## PDR15, ATP-dependent permease PDR15, Saccharomyces cerevisiae

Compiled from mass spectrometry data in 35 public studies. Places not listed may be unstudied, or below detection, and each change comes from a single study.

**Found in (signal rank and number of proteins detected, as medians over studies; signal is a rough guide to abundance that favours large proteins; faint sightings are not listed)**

* cultured cells [#2000 of 3800 (24 studies, middle half 1600 to 2200)]

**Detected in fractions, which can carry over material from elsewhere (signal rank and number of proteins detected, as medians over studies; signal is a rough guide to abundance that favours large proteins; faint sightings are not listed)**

* cultured cells, carbonate-washed membranes [#500 of 2900 (1 study)]
* cultured cells, mitochondria [#580 of 3000 (1 study)]
* cultured cells, ER membranes, Rtn1 immunoisolation [#440 of 1600 (1 study)]
* cultured cells, vacuolar membrane [#580 of 2600 (1 study)]
* cultured cells, nucleus [#670 of 3400 (1 study)]
* cultured cells, ER membranes, Elo3 immunoisolation [#630 of 2100 (1 study)]

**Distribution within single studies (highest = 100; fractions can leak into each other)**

* fractions of cultured cells: ER membranes, Rtn1 immunoisolation 100, carbonate-washed membranes 55, crude membranes 24, whole 13
* fractions of cultured cells: 6,000 g pellet 100, 3,000 g pellet 77, cytosol 74, 12,000 g pellet 68, down to 24,000 g pellet 25

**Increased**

* rpn4 deletion vs wild type, both untreated — wild-type Saccharomyces cerevisiae cells grown in SCD medium — 2.9× (n=4)
* nitrogen limitation (C/N 30) vs carbon limitation — Saccharomyces cerevisiae chemostat cultures at dilution rate 0.2 per hour — 4.7× (n=2)
* nitrogen limitation (C/N 50) vs carbon limitation — Saccharomyces cerevisiae chemostat cultures at dilution rate 0.2 per hour — 3.6× (n=2)
* nitrogen limitation (C/N 115) vs carbon limitation — Saccharomyces cerevisiae chemostat cultures at dilution rate 0.2 per hour — 1.9× (n=2)
* ups1Δ vs wild type — Saccharomyces cerevisiae cells grown in synthetic complete glucose medium — 3× (n=4)
* 30 min recovery vs YPE growth, wild type — Saccharomyces cerevisiae cells — 1.6× (n=3)
* 2 h recovery vs YPE growth, wild type — Saccharomyces cerevisiae cells — 3.1× (n=3)
* spe1 deletion vs wild type, both under 6 h nitrogen starvation — Saccharomyces cerevisiae BY4741 yeast cells — 3.1× (n=4)
* GC7 vs no GC7, both in spe1 deletion under 6 h nitrogen starvation — Saccharomyces cerevisiae BY4741 yeast cells — 1.9× (n=4)
* 2 h glycerol at 37°C vs glucose, wild type — Saccharomyces cerevisiae BY4741 cells — 4× (n=4)
* 8 mM DTT (2 h) vs untreated — whole-cell homogenate of Saccharomyces cerevisiae (strain SSY122) cells grown in SCD medium — quantified only in DTT (n=3)
* PSD1 overexpression import stress vs no stress — whole-cell lysates of W303 yeast expressing V5-Pdr3 — 3.1× (n=3)
* oleate vs glucose as carbon source — whole cells of Saccharomyces cerevisiae strain BY4741 — 2.8× (n=4)
* 37 °C vs 23 °C in wild type — mitochondria isolated from Saccharomyces cerevisiae YPH499 cells — 1.9× (n=4)

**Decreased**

* 42 °C for 60 min vs 25 °C, wild type — Saccharomyces cerevisiae cells — 5.2× (n=3)
* Hsf1 depletion with Msn2/Msn4 deletion vs wild type, at 25 °C — Saccharomyces cerevisiae cells — 5.2× (n=3)
* Su9 presequence-Mge1 vs native Mge1, both under PSD1 overexpression stress — whole-cell lysates of W303 yeast expressing V5-Pdr3 — 3× (n=3)
* vps1 deletion vs wild type — vacuoles isolated from Saccharomyces cerevisiae cells — 4.9× (n=3)

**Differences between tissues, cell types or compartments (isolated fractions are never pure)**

* Elo3-isolated ER membranes vs whole cell lysate — Saccharomyces cerevisiae cells expressing Elo3 bait grown in SCD complete medium — 12× higher (n=3)
* Rtn1-isolated ER membranes vs whole cell lysate — Saccharomyces cerevisiae cells expressing Rtn1 bait grown in SCD complete medium — 11× higher (n=3)

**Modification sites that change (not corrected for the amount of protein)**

* S13 phosphorylation (Q04182): nitrogen starvation vs exponential growth, wild type — Saccharomyces cerevisiae wild-type cells grown in synthetic dextrose complete medium — 2× lower (n=6)
* S28 phosphorylation (Q04182): nitrogen starvation vs exponential growth, wild type — Saccharomyces cerevisiae wild-type cells grown in synthetic dextrose complete medium — 2.2× lower (n=6)